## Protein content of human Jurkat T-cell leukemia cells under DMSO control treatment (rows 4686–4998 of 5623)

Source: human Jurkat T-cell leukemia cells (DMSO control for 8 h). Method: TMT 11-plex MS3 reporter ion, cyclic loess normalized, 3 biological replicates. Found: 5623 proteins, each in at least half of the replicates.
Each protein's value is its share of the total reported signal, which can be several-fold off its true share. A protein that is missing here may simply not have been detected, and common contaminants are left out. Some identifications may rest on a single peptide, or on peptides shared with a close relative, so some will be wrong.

4686. Vacuolar fusion protein MON1 homolog B (MON1B) [3 ppm]
4687. Reduced folate transporter (SLC19A1) [3 ppm]
4688. Protein ecdysoneless homolog (ECD) [3 ppm]
4689. Elongator complex protein 4 (ELP4) [3 ppm]
4690. Mediator of RNA polymerase II transcription subunit 26 (MED26) [3 ppm]
4691. Homeobox-containing protein 1 (HMBOX1) [3 ppm]
4692. ADP-ribosyl cyclase/cyclic ADP-ribose hydrolase 1 (CD38) [3 ppm]
4693. Polyribonucleotide 5'-hydroxyl-kinase Clp1 (CLP1) [3 ppm]
4694. Septin-5 (SEPTIN5) [3 ppm]
4695. U7 snRNA-associated Sm-like protein LSm11 (LSM11) [3 ppm]
4696. Mediator of RNA polymerase II transcription subunit 22 (MED22) [3 ppm]
4697. Lysosomal phospholipase A and acyltransferase (PLA2G15) [3 ppm]
4698. GRB2-related adapter protein (GRAP) [3 ppm]
4699. Sorting nexin-15 (SNX15) [3 ppm]
4700. Ceramide-1-phosphate transfer protein (CPTP) [3 ppm]
4701. Nuclear factor of activated T-cells 5 (NFAT5) [3 ppm]
4702. Kinesin-like protein KIF13B (KIF13B) [3 ppm]
4703. Transcription factor MafK (MAFK) [3 ppm]
4704. UDP-N-acetylglucosamine transferase subunit ALG13 (ALG13) [3 ppm]
4705. 2-oxoisovalerate dehydrogenase subunit alpha, mitochondrial (BCKDHA) [3 ppm]
4706. Coordinator of PRMT5 and differentiation stimulator (COPRS) [3 ppm]
4707. Zinc fingers and homeoboxes protein 1 (ZHX1) [2.9 ppm]
4708. Rab proteins geranylgeranyltransferase component A 1 (CHM) [2.9 ppm]
4709. Separin (ESPL1) [2.9 ppm]
4710. Beta-1,3-galactosyltransferase 6 (B3GALT6) [2.9 ppm]
4711. NAD-dependent protein deacylase sirtuin-6 (SIRT6) [2.9 ppm]
4712. Piezo-type mechanosensitive ion channel component 1 (PIEZO1) [2.9 ppm]
4713. Integrator complex subunit 12 (INTS12) [2.9 ppm]
4714. WW domain-binding protein 2 (WBP2) [2.9 ppm]
4715. Transcription factor IIIB 90 kDa subunit (BRF1) [2.9 ppm]
4716. ATP-binding cassette sub-family B member 6 (ABCB6) [2.9 ppm]
4717. Kinesin light chain 4 (KLC4) [2.9 ppm]
4718. Ubinuclein-1 (UBN1) [2.9 ppm]
4719. Peptide-N(4)-(N-acetyl-beta-glucosaminyl)asparagine amidase (NGLY1) [2.9 ppm]
4720. Non-structural maintenance of chromosomes element 1 homolog (NSMCE1) [2.9 ppm]
4721. Nucleolar protein 12 (NOL12) [2.9 ppm]
4722. WASH complex subunit 3 (WASHC3) [2.9 ppm]
4723. Transcription elongation factor SPT4 (SUPT4H1) [2.9 ppm]
4724. Inositol 1,4,5-trisphosphate-gated calcium channel ITPR1 (ITPR1) [2.9 ppm]
4725. Cytoplasmic protein NCK2 (NCK2) [2.9 ppm]
4726. RING finger and SPRY domain-containing protein 1 (RSPRY1) [2.9 ppm]
4727. BLOC-2 complex member HPS3 (HPS3) [2.9 ppm]
4728. Protein ARK2N (ARK2N) [2.8 ppm]
4729. Chromodomain-helicase-DNA-binding protein 7 (CHD7/CHD9) [2.8 ppm]
4730. Pleckstrin homology domain-containing family M member 2 (PLEKHM2) [2.8 ppm]
4731. Ras-related protein Rab-2B (RAB2B) [2.8 ppm]
4732. Mitochondrial adenyl nucleotide antiporter SLC25A25 (SLC25A25) [2.8 ppm]
4733. Homologous-pairing protein 2 homolog (PSMC3IP) [2.8 ppm]
4734. Muskelin (MKLN1) [2.8 ppm]
4735. Zinc finger protein 143 (ZNF143) [2.8 ppm]
4736. Checkpoint protein HUS1 (HUS1) [2.8 ppm]
4737. PAX-interacting protein 1 (PAXIP1) [2.8 ppm]
4738. Phosphatidylinositol-3,5-bisphosphate 3-phosphatase MTMR6 (MTMR6) [2.8 ppm]
4739. Kinase D-interacting substrate of 220 kDa (KIDINS220) [2.8 ppm]
4740. DALR anticodon-binding domain-containing protein 3 (DALRD3) [2.8 ppm]
4741. Conserved oligomeric Golgi complex subunit 2 (COG2) [2.8 ppm]
4742. Phosphofurin acidic cluster sorting protein 1 (PACS1) [2.8 ppm]
4743. Mediator of RNA polymerase II transcription subunit 19 (MED19) [2.8 ppm]
4744. Corepressor interacting with RBPJ 1 (CIR1) [2.8 ppm]
4745. Diacylglycerol kinase zeta (DGKZ) [2.7 ppm]
4746. Tumor suppressor candidate 2 (TUSC2) [2.7 ppm]
4747. Protein DENND6A (DENND6A) [2.7 ppm]
4748. ADP-ribosylation factor-like protein 6-interacting protein 6 (ARL6IP6) [2.7 ppm]
4749. Nuclear factor NF-kappa-B p100 subunit (NFKB2) [2.7 ppm]
4750. Ketohexokinase (KHK) [2.7 ppm]
4751. 5'-nucleotidase domain-containing protein 3 (NT5DC3) [2.7 ppm]
4752. MIT domain-containing protein 1 (MITD1) [2.7 ppm]
4753. Solute carrier family 35 member F6 (SLC35F6) [2.7 ppm]
4754. Transcription initiation factor TFIID subunit 2 (TAF2) [2.7 ppm]
4755. Complex I assembly factor TIMMDC1, mitochondrial (TIMMDC1) [2.7 ppm]
4756. Neuronal-specific septin-3 (SEPTIN3) [2.7 ppm]
4757. Trafficking protein particle complex subunit 2-like protein (TRAPPC2L) [2.7 ppm]
4758. Inositol-tetrakisphosphate 1-kinase (ITPK1) [2.7 ppm]
4759. Melanoma-associated antigen B2 (MAGEB2/MAGEB4/MAGEB10/…) [2.7 ppm]
4760. Leucine-rich repeat-containing protein 7 (LRRC7) [2.7 ppm]
4761. Transmembrane protein 161A (TMEM161A) [2.7 ppm]
4762. Transmembrane protein 106B (TMEM106B) [2.7 ppm]
4763. tRNA-specific adenosine deaminase 1 (ADAT1) [2.6 ppm]
4764. Trafficking protein particle complex subunit 9 (TRAPPC9) [2.6 ppm]
4765. Hydroxymethylglutaryl-CoA lyase, mitochondrial (HMGCL) [2.6 ppm]
4766. Transmembrane emp24 domain-containing protein 1 (TMED1) [2.6 ppm]
4767. Disks large-associated protein 4 (DLGAP4) [2.6 ppm]
4768. Ubiquitin-like protein ATG12 (ATG12) [2.6 ppm]
4769. Transcription factor JunD (JUND) [2.6 ppm]
4770. AT-rich interactive domain-containing protein 4B (ARID4B) [2.6 ppm]
4771. Trafficking protein particle complex subunit 6A (TRAPPC6A) [2.6 ppm]
4772. Docking protein 2 (DOK2) [2.6 ppm]
4773. Engulfment and cell motility protein 2 (ELMO2) [2.6 ppm]
4774. Inositol monophosphatase 2 (IMPA2) [2.6 ppm]
4775. E3 ubiquitin-protein ligase RNF169 (RNF169) [2.6 ppm]
4776. Protein FRA10AC1 (FRA10AC1) [2.6 ppm]
4777. TERF1-interacting nuclear factor 2 (TINF2) [2.6 ppm]
4778. Septin-11 (SEPTIN11) [2.6 ppm]
4779. Protein GOLM2 (GOLM2) [2.5 ppm]
4780. Tumor protein p63-regulated gene 1-like protein (TPRG1L) [2.5 ppm]
4781. Probable ATP-dependent RNA helicase DHX34 (DHX34) [2.5 ppm]
4782. TBC1 domain family member 22A (TBC1D22A) [2.5 ppm]
4783. Bcl2-associated agonist of cell death (BAD) [2.5 ppm]
4784. Cullin-associated NEDD8-dissociated protein 2 (CAND2) [2.5 ppm]
4785. Cytosolic iron-sulfur assembly component 2A (CIAO2A) [2.5 ppm]
4786. SH3 domain-binding protein 5-like (SH3BP5L) [2.5 ppm]
4787. Syntaxin-10 (STX10) [2.5 ppm]
4788. Phospholipid transfer protein C2CD2L (C2CD2L) [2.5 ppm]
4789. ER membrane protein complex subunit 10 (EMC10) [2.5 ppm]
4790. NADH dehydrogenase [ubiquinone] iron-sulfur protein 8, mitochondrial (NDUFS8) [2.5 ppm]
4791. Cytochrome c oxidase assembly protein COX20, mitochondrial (COX20) [2.5 ppm]
4792. PDZ domain-containing protein 11 (PDZD11) [2.5 ppm]
4793. Thy-1 membrane glycoprotein (THY1) [2.5 ppm]
4794. E3 ubiquitin-protein ligase Jade-2 (JADE2/JADE1) [2.5 ppm]
4795. Polycomb group RING finger protein 6 (PCGF6) [2.5 ppm]
4796. General transcription factor 3C polypeptide 6 (GTF3C6) [2.5 ppm]
4797. Glycogen synthase kinase-3 alpha (GSK3A) [2.5 ppm]
4798. Transcription initiation factor TFIID subunit 11 (TAF11) [2.5 ppm]
4799. Selenoprotein F (SELENOF) [2.5 ppm]
4800. STARD3 N-terminal-like protein (STARD3NL) [2.5 ppm]
4801. Palmitoyltransferase ZDHHC5 (ZDHHC5) [2.5 ppm]
4802. Thioredoxin reductase-like selenoprotein T (SELENOT) [2.4 ppm]
4803. Serine/threonine-protein phosphatase 6 regulatory subunit 2 (PPP6R2) [2.4 ppm]
4804. Sec1 family domain-containing protein 2 (SCFD2) [2.4 ppm]
4805. All-trans-retinol 13,14-reductase (RETSAT) [2.4 ppm]
4806. Transmembrane protein 128 (TMEM128) [2.4 ppm]
4807. GDP-Man:Man(3)GlcNAc(2)-PP-Dol alpha-1,2-mannosyltransferase (ALG11) [2.4 ppm]
4808. Serine/threonine-protein kinase N2 (PKN2) [2.4 ppm]
4809. Neurogenic locus notch homolog protein 3 (NOTCH3) [2.4 ppm]
4810. Mitochondrial dynamics protein MIEF1 (MIEF1) [2.4 ppm]
4811. Membrane-bound glycerophospholipid O-acyltransferase 2 (MBOAT2) [2.4 ppm]
4812. RalA-binding protein 1 (RALBP1) [2.4 ppm]
4813. Trafficking protein particle complex subunit 13 (TRAPPC13) [2.4 ppm]
4814. Transcription cofactor vestigial-like protein 4 (VGLL4) [2.4 ppm]
4815. Pleckstrin homology domain-containing family A member 7 (PLEKHA7) [2.4 ppm]
4816. Germinal-center associated nuclear protein (MCM3AP) [2.4 ppm]
4817. Transmembrane protein 19 (TMEM19) [2.4 ppm]
4818. Shugoshin 1 (SGO1) [2.4 ppm]
4819. Tonsoku-like protein (TONSL) [2.4 ppm]
4820. Methylthioribose-1-phosphate isomerase (MRI1) [2.4 ppm]
4821. VIP36-like protein (LMAN2L) [2.4 ppm]
4822. Protein SCAI (SCAI) [2.4 ppm]
4823. Syntaxin-5 (STX5) [2.4 ppm]
4824. SLAM family member 6 (SLAMF6) [2.4 ppm]
4825. RING finger protein 113B (RNF113B/RNF113A) [2.4 ppm]
4826. Oxysterol-binding protein-related protein 2 (OSBPL2) [2.4 ppm]
4827. POU domain, class 3, transcription factor 2 (POU3F2/POU3F3/POU5F1B/…) [2.4 ppm]
4828. Adrenodoxin, mitochondrial (FDX1) [2.4 ppm]
4829. Merlin (NF2) [2.4 ppm]
4830. Protein yippee-like 5 (YPEL5) [2.4 ppm]
4831. Lipoma-preferred partner (LPP) [2.4 ppm]
4832. Armadillo-like helical domain-containing protein 3 (ARMH3) [2.4 ppm]
4833. Homer protein homolog 1 (HOMER1) [2.4 ppm]
4834. Beta-glucuronidase (GUSB) [2.4 ppm]
4835. Putative GTP-binding protein 6 (GTPBP6) [2.3 ppm]
4836. Alpha-1,3/1,6-mannosyltransferase ALG2 (ALG2) [2.3 ppm]
4837. Histone acetyltransferase KAT6A (KAT6A) [2.3 ppm]
4838. Dynamin-binding protein (DNMBP) [2.3 ppm]
4839. Ankyrin repeat domain-containing protein 13A (ANKRD13A) [2.3 ppm]
4840. Glycine dehydrogenase (decarboxylating), mitochondrial (GLDC) [2.3 ppm]
4841. Jupiter microtubule associated homolog 2 (JPT2) [2.3 ppm]
4842. AT-rich interactive domain-containing protein 4A (ARID4A) [2.3 ppm]
4843. Aminoacylase-1 (ACY1) [2.3 ppm]
4844. Ras-related GTP-binding protein D (RRAGD) [2.3 ppm]
4845. Vam6/Vps39-like protein (VPS39) [2.3 ppm]
4846. GRIP and coiled-coil domain-containing protein 1 (GCC1) [2.3 ppm]
4847. Solute carrier family 25 member 32 (SLC25A32) [2.3 ppm]
4848. Methyl-CpG-binding domain protein 4 (MBD4) [2.3 ppm]
4849. Tyrosine-protein kinase ABL1 (ABL1) [2.3 ppm]
4850. EEF1A lysine methyltransferase 2 (EEF1AKMT2) [2.3 ppm]
4851. Glutamyl-tRNA(Gln) amidotransferase subunit C, mitochondrial (GATC) [2.3 ppm]
4852. Amyloid protein-binding protein 2 (APPBP2) [2.3 ppm]
4853. Malignant fibrous histiocytoma-amplified sequence 1 (MFHAS1) [2.3 ppm]
4854. Putative ATP-dependent RNA helicase DHX57 (DHX57) [2.3 ppm]
4855. Phosphatidylinositol N-acetylglucosaminyltransferase subunit A (PIGA) [2.3 ppm]
4856. TAF6-like RNA polymerase II p300/CBP-associated factor-associated factor 65 kDa subunit 6L (TAF6L) [2.3 ppm]
4857. N-alpha-acetyltransferase 80 (NAA80) [2.3 ppm]
4858. AMMECR1-like protein (AMMECR1L/AMMECR1) [2.3 ppm]
4859. GDP-D-glucose phosphorylase 1 (GDPGP1) [2.3 ppm]
4860. Transcription elongation factor A protein-like 3 (TCEAL3/TCEAL6/TCEAL5) [2.3 ppm]
4861. Histone-lysine N-methyltransferase EHMT2 (EHMT2) [2.3 ppm]
4862. Transcription initiation factor TFIID subunit 9B (TAF9B) [2.3 ppm]
4863. Actin-related protein 5 (ACTR5) [2.3 ppm]
4864. Radical S-adenosyl methionine domain-containing protein 1, mitochondrial (RSAD1) [2.3 ppm]
4865. Chromodomain-helicase-DNA-binding protein 2 (CHD2) [2.3 ppm]
4866. Golgin subfamily A member 7 (GOLGA7) [2.3 ppm]
4867. Glucocorticoid receptor (NR3C1) [2.2 ppm]
4868. AP-5 complex subunit zeta-1 (AP5Z1) [2.2 ppm]
4869. Mitochondrial carrier homolog 2 (MTCH2) [2.2 ppm]
4870. Frataxin, mitochondrial (FXN) [2.2 ppm]
4871. Ethanolaminephosphotransferase 1 (SELENOI) [2.2 ppm]
4872. F-box only protein 44 (FBXO44) [2.2 ppm]
4873. Roquin-1 (RC3H1/RC3H2) [2.2 ppm]
4874. Ras-related protein Rab-3D (RAB3D) [2.2 ppm]
4875. E3 ubiquitin-protein ligase RNF168 (RNF168) [2.2 ppm]
4876. Cleavage stimulation factor subunit 2 tau variant (CSTF2T) [2.2 ppm]
4877. S1 RNA-binding domain-containing protein 1 (SRBD1) [2.2 ppm]
4878. rRNA-processing protein UTP23 homolog (UTP23) [2.2 ppm]
4879. Zinc finger protein 1 homolog (ZFP1) [2.2 ppm]
4880. Sortilin-related receptor (SORL1) [2.2 ppm]
4881. ATPase family AAA domain-containing protein 5 (ATAD5) [2.2 ppm]
4882. Lysine-specific demethylase 4A (KDM4A) [2.2 ppm]
4883. Arf-GAP with Rho-GAP domain, ANK repeat and PH domain-containing protein 1 (ARAP1) [2.2 ppm]
4884. Nuclear prelamin A recognition factor (NARF) [2.2 ppm]
4885. Anoctamin-6 (ANO6) [2.2 ppm]
4886. MAP3K12-binding inhibitory protein 1 (MBIP) [2.2 ppm]
4887. Myeloid leukemia factor 2 (MLF2) [2.2 ppm]
4888. Pleckstrin homology domain-containing family A member 1 (PLEKHA1) [2.2 ppm]
4889. REST corepressor 2 (RCOR2) [2.2 ppm]
4890. Syntaxin-6 (STX6) [2.2 ppm]
4891. D-glutamate cyclase, mitochondrial (DGLUCY) [2.2 ppm]
4892. Methionyl-tRNA formyltransferase, mitochondrial (MTFMT) [2.2 ppm]
4893. Interleukin-1 receptor-associated kinase 4 (IRAK4) [2.2 ppm]
4894. DnaJ homolog subfamily C member 1 (DNAJC1) [2.1 ppm]
4895. Probable JmjC domain-containing histone demethylation protein 2C (JMJD1C) [2.1 ppm]
4896. Lethal(3)malignant brain tumor-like protein 3 (L3MBTL3) [2.1 ppm]
4897. Acyl-CoA-binding domain-containing protein 7 (ACBD7) [2.1 ppm]
4898. Aspartyl/asparaginyl beta-hydroxylase (ASPH) [2.1 ppm]
4899. YEATS domain-containing protein 2 (YEATS2) [2.1 ppm]
4900. Retinoic acid receptor RXR-alpha (RXRA/RXRG) [2.1 ppm]
4901. Adrenocortical dysplasia protein homolog (ACD) [2.1 ppm]
4902. Zinc finger protein 414 (ZNF414) [2.1 ppm]
4903. Trinucleotide repeat-containing gene 6C protein (TNRC6C) [2.1 ppm]
4904. Neuroepithelial cell-transforming gene 1 protein (NET1) [2.1 ppm]
4905. Paired amphipathic helix protein Sin3b (SIN3B) [2.1 ppm]
4906. Small ribosomal subunit protein mS37 (CHCHD1) [2.1 ppm]
4907. Cathepsin G (CTSG) [2.1 ppm]
4908. Neurofibromin (NF1) [2.1 ppm]
4909. PRKC apoptosis WT1 regulator protein (PAWR) [2.1 ppm]
4910. Protein Daple (CCDC88C) [2.1 ppm]
4911. Rab9 effector protein with kelch motifs (RABEPK) [2.1 ppm]
4912. Kinesin-like protein KIF3B (KIF3B) [2.1 ppm]
4913. Transcription initiation factor TFIID subunit 3 (TAF3) [2.1 ppm]
4914. AP-3 complex subunit mu-2 (AP3M2) [2.1 ppm]
4915. Paladin (PALD1) [2.1 ppm]
4916. KAT8 regulatory NSL complex subunit 1 (KANSL1) [2.1 ppm]
4917. Signal-induced proliferation-associated 1-like protein 2 (SIPA1L2) [2.1 ppm]
4918. KAT8 regulatory NSL complex subunit 3 (KANSL3) [2.1 ppm]
4919. FK506-binding protein-like (FKBPL) [2.1 ppm]
4920. Probable ribosome biogenesis protein RLP24 (RSL24D1) [2.1 ppm]
4921. Lysine-specific demethylase 2B (KDM2B) [2.1 ppm]
4922. Origin recognition complex subunit 1 (ORC1) [2.1 ppm]
4923. Cobalamin trafficking protein CblD (MMADHC) [2.1 ppm]
4924. Protein PAXX (PAXX) [2.1 ppm]
4925. Patatin-like phospholipase domain-containing protein 6 (PNPLA6) [2.1 ppm]
4926. 5-taurinomethyluridine-[tRNA] synthase subunit GTPB3, mitochondrial (GTPBP3) [2.1 ppm]
4927. Pre-mRNA-processing factor 39 (PRPF39) [2.1 ppm]
4928. Peroxisomal acyl-coenzyme A oxidase 3 (ACOX3) [2 ppm]
4929. FIGNL1-interacting regulator of recombination and mitosis (FIRRM) [2 ppm]
4930. Leukocyte receptor cluster member 1 (LENG1) [2 ppm]
4931. StAR-related lipid transfer protein 7, mitochondrial (STARD7) [2 ppm]
4932. Citramalyl-CoA lyase, mitochondrial (CLYBL) [2 ppm]
4933. LanC-like protein 2 (LANCL2) [2 ppm]
4934. Serine/threonine-protein kinase Nek1 (NEK1) [2 ppm]
4935. E3 ubiquitin-protein ligase listerin (LTN1) [2 ppm]
4936. BLOC-1-related complex subunit 7 (BORCS7) [2 ppm]
4937. Protein lin-54 homolog (LIN54) [2 ppm]
4938. Zinc finger protein 574 (ZNF574) [2 ppm]
4939. RAS guanyl-releasing protein 2 (RASGRP2) [2 ppm]
4940. TBC1 domain family member 17 (TBC1D17) [2 ppm]
4941. Calcium-binding and coiled-coil domain-containing protein 1 (CALCOCO1) [2 ppm]
4942. Kinesin-associated protein 3 (KIFAP3) [2 ppm]
4943. Transcription initiation factor TFIID subunit 5 (TAF5) [2 ppm]
4944. Soluble lamin-associated protein of 75 kDa (FAM169A) [2 ppm]
4945. Aftiphilin (AFTPH) [2 ppm]
4946. Large ribosomal subunit protein uL10m (MRPL10) [2 ppm]
4947. Store-operated calcium entry-associated regulatory factor (SARAF) [2 ppm]
4948. Phosphatidylinositol 4-kinase type 2-beta (PI4K2B) [2 ppm]
4949. Induced myeloid leukemia cell differentiation protein Mcl-1 (MCL1) [2 ppm]
4950. cAMP-regulated phosphoprotein 21 (ARPP21) [2 ppm]
4951. Zinc finger protein 48 (ZNF48) [2 ppm]
4952. Serine/threonine-protein kinase TBK1 (TBK1) [2 ppm]
4953. Nuclear receptor subfamily 2 group C member 2 (NR2C2) [1.9 ppm]
4954. Proton-activated chloride channel (PACC1) [1.9 ppm]
4955. Intraflagellar transport protein 88 homolog (IFT88) [1.9 ppm]
4956. Janus kinase and microtubule-interacting protein 1 (JAKMIP1) [1.9 ppm]
4957. Histone-lysine N-methyltransferase 2D (KMT2D) [1.9 ppm]
4958. Trans-3-hydroxy-L-proline dehydratase (L3HYPDH) [1.9 ppm]
4959. Small RNA 2'-O-methyltransferase (HENMT1) [1.9 ppm]
4960. LIM domain transcription factor LMO4 (LMO4) [1.9 ppm]
4961. GTPase IMAP family member 1 (GIMAP1) [1.9 ppm]
4962. E3 ubiquitin-protein ligase HECTD3 (HECTD3) [1.9 ppm]
4963. Distal membrane-arm assembly complex protein 2 (DMAC2) [1.9 ppm]
4964. Ubiquitin-conjugating enzyme E2 B (UBE2B) [1.9 ppm]
4965. Coilin (COIL) [1.9 ppm]
4966. Nurim (NRM) [1.9 ppm]
4967. Conserved oligomeric Golgi complex subunit 3 (COG3) [1.9 ppm]
4968. 4'-phosphopantetheine phosphatase (PANK4) [1.9 ppm]
4969. Non-structural maintenance of chromosomes element 4 homolog A (NSMCE4A) [1.9 ppm]
4970. DNA repair protein XRCC3 (XRCC3) [1.9 ppm]
4971. Endoplasmic reticulum junction formation protein lunapark (LNPK) [1.9 ppm]
4972. Lysine-specific demethylase 4B (KDM4B) [1.9 ppm]
4973. Protein cereblon (CRBN) [1.9 ppm]
4974. CD320 antigen (CD320) [1.9 ppm]
4975. Ras-related protein Ral-B (RALB) [1.9 ppm]
4976. Ligand-dependent nuclear receptor-interacting factor 1 (LRIF1) [1.9 ppm]
4977. Metal-response element-binding transcription factor 2 (MTF2) [1.9 ppm]
4978. Reticulophagy regulator 2 (RETREG2) [1.9 ppm]
4979. Cell cycle checkpoint protein RAD1 (RAD1) [1.9 ppm]
4980. CCAAT/enhancer-binding protein epsilon (CEBPE) [1.8 ppm]
4981. SH3KBP1-binding protein 1 (SHKBP1/KCTD3) [1.8 ppm]
4982. Solute carrier family 35 member B1 (SLC35B1) [1.8 ppm]
4983. Uncharacterized protein KIAA0930 (KIAA0930) [1.8 ppm]
4984. DNA (cytosine-5)-methyltransferase 3B (DNMT3B) [1.8 ppm]
4985. CDKN2AIP N-terminal-like protein (CDKN2AIPNL) [1.8 ppm]
4986. E3 ubiquitin-protein ligase RFWD3 (RFWD3) [1.8 ppm]
4987. AP-4 complex subunit sigma-1 (AP4S1) [1.8 ppm]
4988. TATA box-binding protein-associated factor RNA polymerase I subunit C (TAF1C) [1.8 ppm]
4989. Transcription factor E3 (TFE3) [1.8 ppm]
4990. Splicing factor ESS-2 homolog (ESS2) [1.8 ppm]
4991. Palmitoyltransferase ZDHHC13 (ZDHHC13) [1.8 ppm]
4992. Disintegrin and metalloproteinase domain-containing protein 8 (ADAM8) [1.8 ppm]
4993. Hsp90 co-chaperone Cdc37-like 1 (CDC37L1) [1.8 ppm]
4994. Interleukin-17 receptor A (IL17RA) [1.8 ppm]
4995. tRNA (cytosine(38)-C(5))-methyltransferase (TRDMT1) [1.8 ppm]
4996. ADP-dependent glucokinase (ADPGK) [1.8 ppm]
4997. Diacylglycerol kinase beta (DGKB) [1.8 ppm]
4998. FHF complex subunit HOOK-interacting protein 1A (FHIP1A) [1.8 ppm]